Protein abundance in untreated SV40-immortalized mouse embryonic fibroblasts after 8 h in imaging buffer (rows 1–463 of 4631)

SV40-immortalized mouse embryonic fibroblasts were held for 8 h in a HEPES-buffered salt solution with glucose, the vehicle for glyoxal treatment, and whole-cell lysates were measured by label-free data-independent acquisition. They serve as the untreated reference in a study of protein glycation by glyoxal.

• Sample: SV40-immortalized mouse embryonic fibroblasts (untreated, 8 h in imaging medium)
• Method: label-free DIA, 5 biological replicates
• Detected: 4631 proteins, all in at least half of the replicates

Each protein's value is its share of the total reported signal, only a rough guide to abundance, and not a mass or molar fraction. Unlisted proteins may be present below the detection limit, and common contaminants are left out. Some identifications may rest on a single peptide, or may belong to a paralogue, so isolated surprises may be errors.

gene	protein name	abundance (ppm)
Vim	Vimentin	36000
H4c1	Histone H4	33000
Eef1a1	Elongation factor 1-alpha 1	32000
H2bc3	Histone H2B type 1-B	25000
Hist1h2af/H2ac12/H2ac15	Histone H2A type 1-F	23000
H3c1	Histone H3.1	16000
Pkm	Pyruvate kinase PKM	12000
Hspa8	Heat shock cognate 71 kDa protein	12000
Hsp90ab1	Heat shock protein HSP 90-beta	12000
Gapdh	Glyceraldehyde-3-phosphate dehydrogenase	11000
Eno1	Alpha-enolase	10000
Plec	Plectin	9800
Tubb4b	Tubulin beta-4B chain	9800
Eef2	Elongation factor 2	9400
Myh9	Myosin-9	8400
Flna	Filamin-A	8400
Lmna	Prelamin-A/C	8400
Anxa2	Annexin A2	8100
Ppia	Peptidyl-prolyl cis-trans isomerase A	7100
S100a6	Protein S100-A6	6800
Ncl	Nucleolin	6700
H1-3	Histone H1.3	5000
Hsp90b1	Endoplasmin	4900
Hspd1	60 kDa heat shock protein, mitochondrial	4900
Flnb	Filamin-B	4800
Vcp	Transitional endoplasmic reticulum ATPase	4800
Pgk1	Phosphoglycerate kinase 1	4700
Hspa5	Endoplasmic reticulum chaperone BiP	4500
Anxa5	Annexin A5	4500
Hsp90aa1	Heat shock protein HSP 90-alpha	4500
Atp5f1b	ATP synthase F(1) complex catalytic subunit beta, mitochondrial	4300
Acta2	Actin, aortic smooth muscle	4100
Slc25a5	ADP/ATP translocase 2	3900
Rps27a	Ubiquitin-ribosomal protein eS31 fusion protein	3800
Calr	Calreticulin	3700
Eif4a1	Eukaryotic initiation factor 4A-I	3600
Dync1h1	Cytoplasmic dynein 1 heavy chain 1	3600
Atp5f1a	ATP synthase F(1) complex subunit alpha, mitochondrial	3500
Lgals1	Galectin-1	3400
Ldha	L-lactate dehydrogenase A chain	3400
Pdia3	Protein disulfide-isomerase A3	3300
Npm1	Nucleophosmin	3300
Hspa9	Stress-70 protein, mitochondrial	3300
Serpinh1	Serpin H1	3000
Prdx1	Peroxiredoxin-1	2900
Anxa1	Annexin A1	2900
Ywhab	14-3-3 protein beta/alpha	2900
Rps3	Small ribosomal subunit protein uS3	2900
Ran	GTP-binding nuclear protein Ran	2800
Aldoa	Fructose-bisphosphate aldolase A	2800
Pgam1	Phosphoglycerate mutase 1	2700
Msn	Moesin	2700
Hnrnpa2b1	Heterogeneous nuclear ribonucleoproteins A2/B1	2600
Cltc	Clathrin heavy chain 1	2600
Hnrnpk	Heterogeneous nuclear ribonucleoprotein K	2600
Myh10	Myosin-10	2500
Rps4x	Small ribosomal subunit protein eS4	2500
Rpl4	Large ribosomal subunit protein uL4	2400
Tubb5	Tubulin beta-5 chain	2400
Eef1g	Elongation factor 1-gamma	2400
Nme2	Nucleoside diphosphate kinase B	2300
Rps9	Small ribosomal subunit protein uS4	2300
Mdh2	Malate dehydrogenase, mitochondrial	2300
P4hb	Protein disulfide-isomerase	2300
Fasn	Fatty acid synthase	2200
Actn4	Alpha-actinin-4	2200
Tagln2	Transgelin-2	2200
Rpl7	Large ribosomal subunit protein uL30	2200
H1-5	Histone H1.5	2100
Mif	Macrophage migration inhibitory factor	2100
Rack1	Small ribosomal subunit protein RACK1	2000
Hnrnpu	Heterogeneous nuclear ribonucleoprotein U	2000
Hnrnpa1	Heterogeneous nuclear ribonucleoprotein A1	2000
Rpl6	Large ribosomal subunit protein eL6	2000
Eif5a	Eukaryotic translation initiation factor 5A-1	2000
Ywhae	14-3-3 protein epsilon	2000
Csnk2a2	Casein kinase II subunit alpha'	2000
Rpl3	Large ribosomal subunit protein uL3	1900
Tpi1	Triosephosphate isomerase	1900
Vcl	Vinculin	1900
Cfl1	Cofilin-1	1900
Tkt	Transketolase	1900
Pabpc1	Polyadenylate-binding protein 1	1900
Pbk	Lymphokine-activated killer T-cell-originated protein kinase	1800
Rps3a	Small ribosomal subunit protein eS1	1800
Calm1	Calmodulin	1800
Uba1	Ubiquitin-like modifier-activating enzyme 1	1800
Cct8	T-complex protein 1 subunit theta	1800
Rpsa	Small ribosomal subunit protein uS2	1800
Stip1	Stress-induced-phosphoprotein 1	1800
Rplp2	Large ribosomal subunit protein P2	1700
Rps18	Small ribosomal subunit protein uS13	1700
Hspe1	10 kDa heat shock protein, mitochondrial	1700
Tln1	Talin-1	1700
Rps2	Small ribosomal subunit protein uS5	1700
Rdx	Radixin	1700
Hnrnpm	Heterogeneous nuclear ribonucleoprotein M	1700
Rps16	Small ribosomal subunit protein uS9	1600
Rplp0	Large ribosomal subunit protein uL10	1600
Mybbp1a	Myb-binding protein 1A	1600
Rpl7a	Large ribosomal subunit protein eL8	1600
Cct3	T-complex protein 1 subunit gamma	1600
Hnrnpa3	Heterogeneous nuclear ribonucleoprotein A3	1600
Rps7	Small ribosomal subunit protein eS7	1600
Tubb2a	Tubulin beta-2A chain	1600
Kpnb1	Importin subunit beta-1	1600
Rpl27	Large ribosomal subunit protein eL27	1600
Phgdh	D-3-phosphoglycerate dehydrogenase	1500
Tcp1	T-complex protein 1 subunit alpha	1500
Cct2	T-complex protein 1 subunit beta	1500
Crabp1	Cellular retinoic acid-binding protein 1	1500
Eef1b	Elongation factor 1-beta	1400
Ddx3x	ATP-dependent RNA helicase DDX3X	1400
Rps8	Small ribosomal subunit protein eS8	1400
Aimp1	Aminoacyl tRNA synthase complex-interacting multifunctional protein 1	1400
Tpt1	Translationally-controlled tumor protein	1400
Rpl13	Large ribosomal subunit protein eL13	1400
Vars1	Valine--tRNA ligase	1400
Pcna	Proliferating cell nuclear antigen	1300
Tpm4	Tropomyosin alpha-4 chain	1300
Pa2g4	Proliferation-associated protein 2G4	1300
Esd	S-formylglutathione hydrolase	1300
Canx	Calnexin	1300
Myof	Myoferlin	1300
Aars1	Alanine--tRNA ligase, cytoplasmic	1300
H1-4	Histone H1.4	1200
Rps13	Small ribosomal subunit protein uS15	1200
Rps15a	Small ribosomal subunit protein uS8	1200
Arhgdia	Rho GDP-dissociation inhibitor 1	1200
Prdx2	Peroxiredoxin-2	1200
S100a4	Protein S100-A4	1200
Anxa3	Annexin A3	1200
Ybx1	Y-box-binding protein 1	1200
Ipo5	Importin-5	1200
S100a10	Protein S100-A10	1200
Ywhaz	14-3-3 protein zeta/delta	1200
Lgals3	Galectin-3	1200
Rps19	Small ribosomal subunit protein eS19	1200
Lmnb1	Lamin-B1	1100
Rps14	Small ribosomal subunit protein uS11	1100
Ckap4	Cytoskeleton-associated protein 4	1100
Got2	Aspartate aminotransferase, mitochondrial	1100
Fn1	Fibronectin	1100
Hmgb1	High mobility group protein B1	1100
Eif3a	Eukaryotic translation initiation factor 3 subunit A	1100
Cct6a	T-complex protein 1 subunit zeta	1100
Rpl5	Large ribosomal subunit protein uL18	1100
Rps25	Small ribosomal subunit protein eS25	1100
Gdi2	Rab GDP dissociation inhibitor beta	1100
Rpl8	Large ribosomal subunit protein uL2	1100
Cct4	T-complex protein 1 subunit delta	1100
Eef1d	Elongation factor 1-delta	1100
Syncrip	Heterogeneous nuclear ribonucleoprotein Q	1100
Cct7	T-complex protein 1 subunit eta	1100
Cct5	T-complex protein 1 subunit epsilon	1100
Rpl18	Large ribosomal subunit protein eL18	1100
Hmgb2	High mobility group protein B2	1100
Flnc	Filamin-C	1100
Slc25a3	Solute carrier family 25 member 3	1100
Nedd4	E3 ubiquitin-protein ligase NEDD4	1100
Cs	Citrate synthase, mitochondrial	1100
Set	Protein SET	1000
Atic	Bifunctional purine biosynthesis protein ATIC	1000
Arf3/Arf1	ADP-ribosylation factor 3	1000
Glud1	Glutamate dehydrogenase 1, mitochondrial	1000
Cad	Multifunctional protein CAD	1000
Tubb6	Tubulin beta-6 chain	1000
Hspa4	Heat shock 70 kDa protein 4	1000
Hnrnpab	Heterogeneous nuclear ribonucleoprotein A/B	1000
Txn	Thioredoxin	1000
Myl6	Myosin light polypeptide 6	1000
Rpl23a	Large ribosomal subunit protein uL23	1000
Eif4g1	Eukaryotic translation initiation factor 4 gamma 1	1000
Rpl26	Large ribosomal subunit protein uL24	1000
Rpl10a	Large ribosomal subunit protein uL1	990
Rpl13a	Large ribosomal subunit protein uL13	990
Rps11	Small ribosomal subunit protein uS17	990
Impdh2	Inosine-5'-monophosphate dehydrogenase 2	980
Ganab	Neutral alpha-glucosidase AB	980
Acly	ATP-citrate synthase	980
Dhx9	ATP-dependent RNA helicase A	970
Rpl31	Large ribosomal subunit protein eL31	970
Myl12b	Myosin regulatory light chain 12B	960
Rpl17	Large ribosomal subunit protein uL22	950
Ddx21	Nucleolar RNA helicase 2	950
Ddx39a	ATP-dependent RNA helicase DDX39A	940
Actn1	Alpha-actinin-1	940
Tagln	Transgelin	940
Gstp1	Glutathione S-transferase P 1	940
Hnrnph1	Heterogeneous nuclear ribonucleoprotein H	940
Khsrp	Far upstream element-binding protein 2	930
Rps10	Small ribosomal subunit protein eS10	930
Eftud2	116 kDa U5 small nuclear ribonucleoprotein component	920
Calu	Calumenin	920
Eprs1	Bifunctional glutamate/proline--tRNA ligase	920
Hnrnpc	Heterogeneous nuclear ribonucleoproteins C1/C2	910
Rpl14	Large ribosomal subunit protein eL14	890
Rpl15	Large ribosomal subunit protein eL15	890
Iqgap1	Ras GTPase-activating-like protein IQGAP1	890
Ahcy	Adenosylhomocysteinase	890
Rpl12	Large ribosomal subunit protein uL11	890
Kbtbd3	Kelch repeat and BTB domain-containing protein 3	890
Ptbp1	Polypyrimidine tract-binding protein 1	880
Slc25a4	ADP/ATP translocase 1	870
Rbm3	RNA-binding protein 3	870
Nono	Non-POU domain-containing octamer-binding protein	870
Atp5po	ATP synthase peripheral stalk subunit OSCP, mitochondrial	870
Dpysl2	Dihydropyrimidinase-related protein 2	860
Rpl21	Large ribosomal subunit protein eL21	860
Rpl10	Large ribosomal subunit protein uL16	850
Hnrnpl	Heterogeneous nuclear ribonucleoprotein L	850
Pdia6	Protein disulfide-isomerase A6	840
Aco2	Aconitate hydratase, mitochondrial	840
Sptan1	Spectrin alpha chain, non-erythrocytic 1	840
Map4	Microtubule-associated protein 4	830
Sfpq	Splicing factor, proline- and glutamine-rich	820
Anxa6	Annexin A6	820
Ddx5	Probable ATP-dependent RNA helicase DDX5	810
Dpysl3	Dihydropyrimidinase-related protein 3	810
Rtn4	Reticulon-4	790
Rpl27a	Large ribosomal subunit protein uL15	790
Prpf8	Pre-mRNA-processing-splicing factor 8	780
Cfl2	Cofilin-2	780
Mthfd1	C-1-tetrahydrofolate synthase, cytoplasmic	780
Iars1	Isoleucine--tRNA ligase, cytoplasmic	780
Rpl9	Large ribosomal subunit protein uL6	780
Ptma	Prothymosin alpha	770
Rpl35a	Large ribosomal subunit protein eL33	770
Rpl23	Large ribosomal subunit protein uL14	770
Pcbp2	Poly(rC)-binding protein 2	760
Ranbp1	Ran-specific GTPase-activating protein	760
Psat1	Phosphoserine aminotransferase	760
Pfn1	Profilin-1	760
Srsf1	Serine/arginine-rich splicing factor 1	760
Tuba1a	Tubulin alpha-1A chain	760
Snd1	Staphylococcal nuclease domain-containing protein 1	760
Mcm7	DNA replication licensing factor MCM7	750
Ppp2r1a	Serine/threonine-protein phosphatase 2A 65 kDa regulatory subunit A alpha isoform	750
Ddx17	Probable ATP-dependent RNA helicase DDX17	750
Ssb	Lupus La protein homolog	750
Fscn1	Fascin	740
Eif2s1	Eukaryotic translation initiation factor 2 subunit 1	730
Rps20	Small ribosomal subunit protein uS10	730
Tfrc	Transferrin receptor protein 1	730
Atp1a1	Sodium/potassium-transporting ATPase subunit alpha-1	730
Mcm5	DNA replication licensing factor MCM5	720
Hdlbp	Vigilin	710
Rps6	Small ribosomal subunit protein eS6	710
Cdk1	Cyclin-dependent kinase 1	710
Cyb5r3	NADH-cytochrome b5 reductase 3	710
Eif3b	Eukaryotic translation initiation factor 3 subunit B	710
Prdx6	Peroxiredoxin-6	710
Serbp1	SERPINE1 mRNA-binding protein 1	710
Pgd	6-phosphogluconate dehydrogenase, decarboxylating	710
S100a11	Protein S100-A11	700
Rpn1	Dolichyl-diphosphooligosaccharide--protein glycosyltransferase subunit 1	700
Rpl11	Large ribosomal subunit protein uL5	690
Sptbn1	Spectrin beta chain, non-erythrocytic 1	690
Snrnp200	U5 small nuclear ribonucleoprotein 200 kDa helicase	690
Pdcd6ip	Programmed cell death 6-interacting protein	690
Rars1	Arginine--tRNA ligase, cytoplasmic	680
Psmd3	26S proteasome non-ATPase regulatory subunit 3	680
Nup50	Nuclear pore complex protein Nup50	680
G3bp1	Ras GTPase-activating protein-binding protein 1	680
Psmc3	26S proteasome regulatory subunit 6A	660
Rps24	Small ribosomal subunit protein eS24	660
Nup85	Nuclear pore complex protein Nup85	660
Cse1l	Exportin-2	650
Eif4b	Eukaryotic translation initiation factor 4B	650
Mcm3	DNA replication licensing factor MCM3	650
Ppib	Peptidyl-prolyl cis-trans isomerase B	650
Dstn	Destrin	650
Tmpo	Lamina-associated polypeptide 2, isoforms alpha/zeta	650
Psmd2	26S proteasome non-ATPase regulatory subunit 2	640
Dars1	Aspartate--tRNA ligase, cytoplasmic	640
Med27	Mediator of RNA polymerase II transcription subunit 27	640
Tars1	Threonine--tRNA ligase 1, cytoplasmic	640
Nme1	Nucleoside diphosphate kinase A	640
Wdr1	WD repeat-containing protein 1	640
Rpl35	Large ribosomal subunit protein uL29	630
Cavin1	Caveolae-associated protein 1	630
Tpm1	Tropomyosin alpha-1 chain	630
Rpl28	Large ribosomal subunit protein eL28	630
Rps28	Small ribosomal subunit protein eS28	620
Rab7a	Ras-related protein Rab-7a	620
Srm	Spermidine synthase	620
Cand1	Cullin-associated NEDD8-dissociated protein 1	620
Sod1	Superoxide dismutase [Cu-Zn]	620
Kars1	Lysine--tRNA ligase	620
Eif2s2	Eukaryotic translation initiation factor 2 subunit 2	610
Pebp1	Phosphatidylethanolamine-binding protein 1	610
Rpl22	Large ribosomal subunit protein eL22	610
Psmd1	26S proteasome non-ATPase regulatory subunit 1	610
Xpo1	Exportin-1	610
Mcm6	DNA replication licensing factor MCM6	610
Phb2	Prohibitin-2	600
Hyou1	Hypoxia up-regulated protein 1	600
Nars1	Asparagine--tRNA ligase, cytoplasmic	600
Sars1	Serine--tRNA ligase, cytoplasmic	600
Rps17	Small ribosomal subunit protein eS17	590
Dhx15	ATP-dependent RNA helicase DHX15	590
Ppa1	Inorganic pyrophosphatase	590
Igf2r	Cation-independent mannose-6-phosphate receptor	580
Rpl24	Large ribosomal subunit protein eL24	580
Aldh18a1	Delta-1-pyrroline-5-carboxylate synthase	570
Trim28	Transcription intermediary factor 1-beta	570
Lars1	Leucine--tRNA ligase, cytoplasmic	560
Fus	RNA-binding protein FUS	560
Cap1	Adenylyl cyclase-associated protein 1	560
Rbbp7	Histone-binding protein RBBP7	560
Rplp1	Large ribosomal subunit protein P1	560
Sf3b3	Splicing factor 3B subunit 3	560
Chd4	Chromodomain-helicase-DNA-binding protein 4	550
Rnh1	Ribonuclease inhibitor	550
H2az1/H2az2	Histone H2A.Z	550
Rpl18a	Large ribosomal subunit protein eL20	550
Gart	Trifunctional purine biosynthetic protein adenosine-3	550
Hdgf	Hepatoma-derived growth factor	540
Gtf3c4	General transcription factor 3C polypeptide 4	540
Rpl19	Large ribosomal subunit protein eL19	540
Srsf3	Serine/arginine-rich splicing factor 3	540
Psmc2	26S proteasome regulatory subunit 7	540
Copa	Coatomer subunit alpha	540
Rps5	Small ribosomal subunit protein uS7	540
Lrpprc	Leucine-rich PPR motif-containing protein, mitochondrial	530
Rrbp1	Ribosome-binding protein 1	530
Gspt1	Eukaryotic peptide chain release factor GTP-binding subunit ERF3A	530
Phb1	Prohibitin 1	530
Nap1l1	Nucleosome assembly protein 1-like 1	530
Mcm2	DNA replication licensing factor MCM2	530
Vdac2	Non-selective voltage-gated ion channel VDAC2	520
Eif3e	Eukaryotic translation initiation factor 3 subunit E	520
Lap3	Cytosol aminopeptidase	520
Elavl1	ELAV-like protein 1	520
Hnrnpf	Heterogeneous nuclear ribonucleoprotein F	520
Prep	Prolyl endopeptidase	520
Capn2	Calpain-2 catalytic subunit	520
Oxct1	Succinyl-CoA:3-ketoacid coenzyme A transferase 1, mitochondrial	510
Eif2s3y	Eukaryotic translation initiation factor 2 subunit 3, Y-linked	510
Rbmx	RNA-binding motif protein, X chromosome	510
Psma1	Proteasome subunit alpha type-1	510
Hsph1	Heat shock protein 105 kDa	510
Eif3c	Eukaryotic translation initiation factor 3 subunit C	510
Hmga1	High mobility group protein HMG-I/HMG-Y	500
Lrrc59	Leucine-rich repeat-containing protein 59	500
Serpinb6	Serpin B6	500
Pcbp1	Poly(rC)-binding protein 1	500
Rcc2	Protein RCC2	500
Gars1	Glycine--tRNA ligase	500
Mcm4	DNA replication licensing factor MCM4	500
Mthfd1l	Monofunctional C1-tetrahydrofolate synthase, mitochondrial	490
Ppid	Peptidyl-prolyl cis-trans isomerase D	490
Myo1c	Unconventional myosin-Ic	490
Clic1	Chloride intracellular channel protein 1	490
Eif4h	Eukaryotic translation initiation factor 4H	490
St13	Hsc70-interacting protein	490
Cacybp	Calcyclin-binding protein	480
Naca	Nascent polypeptide-associated complex subunit alpha, muscle-specific form	480
Eif3l	Eukaryotic translation initiation factor 3 subunit L	480
Tardbp	TAR DNA-binding protein 43	480
Pls3	Plastin-3	480
Cavin2	Caveolae-associated protein 2	480
Vdac1	Non-selective voltage-gated ion channel VDAC1	470
Stmn1	Stathmin	470
Srrm2	Serine/arginine repetitive matrix protein 2	470
Paics	Bifunctional phosphoribosylaminoimidazole carboxylase/phosphoribosylaminoimidazole succinocarboxamide synthetase	470
Top2a	DNA topoisomerase 2-alpha	470
Slc3a2	Amino acid transporter heavy chain SLC3A2	470
Psmc1	26S proteasome regulatory subunit 4	470
Ugdh	UDP-glucose 6-dehydrogenase	470
Gsto1	Glutathione S-transferase omega-1	470
Rpn2	Dolichyl-diphosphooligosaccharide--protein glycosyltransferase subunit 2	470
Usp5	Ubiquitin carboxyl-terminal hydrolase 5	460
Rps12	Small ribosomal subunit protein eS12	460
Vps35	Vacuolar protein sorting-associated protein 35	460
Ube2n	Ubiquitin-conjugating enzyme E2 N	460
Rps15	Small ribosomal subunit protein uS19	460
Septin2	Septin-2	460
P4ha1	Prolyl 4-hydroxylase subunit alpha-1	460
Smarca5	SWI/SNF-related matrix-associated actin-dependent regulator of chromatin subfamily A member 5	450
Vat1	Synaptic vesicle membrane protein VAT-1 homolog	450
Actr3	Actin-related protein 3	450
Sf3b1	Splicing factor 3B subunit 1	450
Nop56	Nucleolar protein 56	450
Taldo1	Transaldolase	450
Ehd1	EH domain-containing protein 1	440
Dync1li1	Cytoplasmic dynein 1 light intermediate chain 1	440
Fbl	rRNA 2'-O-methyltransferase fibrillarin	440
Supt16h	FACT complex subunit SPT16	440
Zyx	Zyxin	440
Ywhah	14-3-3 protein eta	430
Park7	Parkinson disease protein 7 homolog	430
Rpl38	Large ribosomal subunit protein eL38	430
Rps23	Small ribosomal subunit protein uS12	430
Fkbp4	Peptidyl-prolyl cis-trans isomerase FKBP4	430
Psma7	Proteasome subunit alpha type-7	430
Prmt1	Protein arginine N-methyltransferase 1	430
Fabp5	Fatty acid-binding protein 5	420
Tpm3	Tropomyosin alpha-3 chain	420
Caprin1	Caprin-1	420
Rpl32	Large ribosomal subunit protein eL32	420
Srsf2	Serine/arginine-rich splicing factor 2	420
Yars1	Tyrosine--tRNA ligase, cytoplasmic	420
Septin7	Septin-7	420
Rps26	Small ribosomal subunit protein eS26	420
Itgb1	Integrin beta-1	420
Psmc6	26S proteasome regulatory subunit 10B	420
Atp2a2	Sarcoplasmic/endoplasmic reticulum calcium ATPase 2	410
Rps21	Small ribosomal subunit protein eS21	410
Cdv3	Protein CDV3	410
Mapre1	Microtubule-associated protein RP/EB family member 1	410
Hspa1b/Hspa1a	Heat shock 70 kDa protein 1B	410
Gsn	Gelsolin	410
Nudc	Nuclear migration protein nudC	410
Ruvbl2	RuvB-like 2	410
Tpr	Nucleoprotein TPR	410
Mtap	S-methyl-5'-thioadenosine phosphorylase	400
Banf1	Barrier-to-autointegration factor	400
Gmps	GMP synthase [glutamine-hydrolyzing]	400
G6pdx	Glucose-6-phosphate 1-dehydrogenase X	400
Aprt	Adenine phosphoribosyltransferase	400
Smc4	Structural maintenance of chromosomes protein 4	400
Ppp1ca	Serine/threonine-protein phosphatase PP1-alpha catalytic subunit	400
Psma5	Proteasome subunit alpha type-5	400
Nup93	Nuclear pore complex protein Nup93	400
Actr2	Actin-related protein 2	400
Mdh1	Malate dehydrogenase, cytoplasmic	400
Usp14	Ubiquitin carboxyl-terminal hydrolase 14	400
Copb1	Coatomer subunit beta	400
Mapk1	Mitogen-activated protein kinase 1	400
Psmb5	Proteasome subunit beta type-5	400
Txndc5	Thioredoxin domain-containing protein 5	400
Hnrnpd	Heterogeneous nuclear ribonucleoprotein D0	400
Capzb	F-actin-capping protein subunit beta	400
Abce1	ATP-binding cassette sub-family E member 1	390
Copb2	Coatomer subunit beta'	390
Etf1	Eukaryotic peptide chain release factor subunit 1	390
Lrp1	Prolow-density lipoprotein receptor-related protein 1	390
Me1	NADP-dependent malic enzyme	390
Atp5pd	ATP synthase peripheral stalk subunit d, mitochondrial	390
Ctps1	CTP synthase 1	390
Lamp2	Lysosome-associated membrane glycoprotein 2	390
Pdia4	Protein disulfide-isomerase A4	390
Pdhb	Pyruvate dehydrogenase E1 component subunit beta, mitochondrial	390
Eif3d	Eukaryotic translation initiation factor 3 subunit D	390
Eif4a3	Eukaryotic initiation factor 4A-III	390
Cnn2	Calponin-2	390
Nasp	Nuclear autoantigenic sperm protein	390
Hadha	Trifunctional enzyme subunit alpha, mitochondrial	390
Rsl1d1	Ribosomal L1 domain-containing protein 1	380
Nsun2	RNA cytosine C(5)-methyltransferase NSUN2	380
Psmd11	26S proteasome non-ATPase regulatory subunit 11	380
Ssrp1	FACT complex subunit SSRP1	380
Prkcsh	Glucosidase 2 subunit beta	380
Immt	MICOS complex subunit Mic60	380
Gpi	Glucose-6-phosphate isomerase	380
Nes	Nestin	380
Mars1	Methionine--tRNA ligase, cytoplasmic	380
Rhoa	Transforming protein RhoA	380
Matr3	Matrin-3	380
Ncapd2	Condensin complex subunit 1	380
Ola1	Obg-like ATPase 1	370
Ddb1	DNA damage-binding protein 1	370

Vimentin, histones and elongation factor 1-alpha lead the list, followed by glycolytic enzymes, chaperones and cytoskeletal proteins such as plectin, filamins, non-muscle myosin-9 and lamin A/C. Smooth muscle actin and serpin H1, a collagen chaperone, fit a mesenchymal fibroblast identity.